Title: hisZ (ATP phosphoribosyltransferase regulatory subunit) in Bordetella pertussis [Q7VWM0]

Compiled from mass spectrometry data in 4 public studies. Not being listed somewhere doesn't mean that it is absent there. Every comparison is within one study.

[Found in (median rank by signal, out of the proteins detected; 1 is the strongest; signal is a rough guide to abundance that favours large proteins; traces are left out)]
  cultured cells [no. 440 of 1500 (4 studies, 370 to 650)]

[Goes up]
  hfq deletion vs wild type, both in iron-replete medium, in Bordetella pertussis Tohama I cultured in Steiner-Scholte medium: 6.4-fold (n=4)
  iron-depleted vs iron-replete medium, wild type, in Bordetella pertussis Tohama I cultured in Steiner-Scholte medium: 4.9-fold (n=4)

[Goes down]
  hfq deletion vs wild type, both in iron-depleted medium, in Bordetella pertussis Tohama I cultured in Steiner-Scholte medium: 2.7-fold (n=4)
  iron-depleted vs iron-replete medium, hfq mutant, in Bordetella pertussis Tohama I cultured in Steiner-Scholte medium: 3.4-fold (n=4)